**ompW – OmpW family protein in Acinetobacter baumannii**

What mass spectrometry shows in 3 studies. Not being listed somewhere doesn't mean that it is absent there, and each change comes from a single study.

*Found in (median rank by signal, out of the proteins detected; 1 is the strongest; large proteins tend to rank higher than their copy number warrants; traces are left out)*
- cultured cells | no. 110 of 1600 (2 studies)

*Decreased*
- surA skp degP triple knockout vs wild type — whole-cell lysates of Acinetobacter baumannii AB5075 grown in LB — 1.6x (n=3)
- surA skp degP triple knockout vs wild type — membrane fractions of Acinetobacter baumannii AB5075 grown in LB — 2.4x (n=3)

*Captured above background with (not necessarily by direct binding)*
- 1x MIC photoaffinity probe with UV vs the same probe without UV — Acinetobacter baumannii ATCC 17978 cultures, streptavidin pull-downs after photoaffinity labelling — quantified only in 1x probe (n=4)